# PFKM – ATP-dependent 6-phosphofructokinase, Felis catus [A0ABI8AH60]

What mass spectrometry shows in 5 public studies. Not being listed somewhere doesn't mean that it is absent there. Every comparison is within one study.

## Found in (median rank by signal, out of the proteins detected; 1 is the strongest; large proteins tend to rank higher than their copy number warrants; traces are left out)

- skeletal muscle — #95 of 2100 (1 study)
- heart — #93 of 530 (1 study)
- brain — #180 of 1300 (1 study)
- renal medulla — #620 of 2400 (1 study)
- renal cortex — #680 of 2600 (1 study)
- connective tissue — #1200 of 1800 (1 study)
- oocytes — #1600 of 3200 (1 study)